# CHLRE_03g211521v5 (UspA domain-containing protein) in Chlamydomonas reinhardtii

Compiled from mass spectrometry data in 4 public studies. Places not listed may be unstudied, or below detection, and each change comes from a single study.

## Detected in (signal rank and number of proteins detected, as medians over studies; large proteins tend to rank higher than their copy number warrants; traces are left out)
* cultured cells	no. 3900 of 7400 (2 studies, 2200 to 5700)

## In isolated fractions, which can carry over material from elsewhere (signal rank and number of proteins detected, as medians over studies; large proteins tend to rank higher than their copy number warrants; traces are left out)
* cultured cells, cilia	no. 180 of 820 (1 study)
* cilia	no. 230 of 1100 (1 study)